673A pretreatment before 673A-Ald probe labelling in human cells made senescent by induced NRAS Q61R

This is a competitive activity-based profiling experiment in cells made senescent by 14 days of doxycycline-induced NRAS Q61R expression. The cells were pretreated with the aldehyde dehydrogenase inhibitor 673A and then labelled with its alkyne-tagged derivative 673A-Ald, and the result is compared with probe labelling alone. Proteins whose probe labelling falls after pretreatment are those that 673A occupies inside living cells.

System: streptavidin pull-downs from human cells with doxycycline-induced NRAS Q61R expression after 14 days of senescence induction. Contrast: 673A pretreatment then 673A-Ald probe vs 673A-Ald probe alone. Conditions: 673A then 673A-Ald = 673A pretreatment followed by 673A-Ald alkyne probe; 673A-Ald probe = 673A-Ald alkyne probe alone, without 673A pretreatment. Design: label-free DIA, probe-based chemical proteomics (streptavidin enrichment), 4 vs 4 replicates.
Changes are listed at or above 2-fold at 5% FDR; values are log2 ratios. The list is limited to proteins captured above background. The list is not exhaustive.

Of 7598 proteins tested, 1 was higher and 5 lower in “673A then 673A-Ald” than in “673A-Ald probe”.

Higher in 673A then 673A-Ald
SLC50A1: +1.6, q=0.03.

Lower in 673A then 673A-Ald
ALDH9A1: -3.6, q=6e-11; ALDH1B1: -1.8, q=6e-07; EDF1: -1.7, q=1e-06; TMEM259: -1.5, q=1e-06; FAM8A1: -1.3, q=1e-06.

Only a handful of proteins change. The clearest are ALDH9A1, whose capture drops about twelvefold, and ALDH1B1, which points to these two ALDH isoforms as in-cell targets of 673A.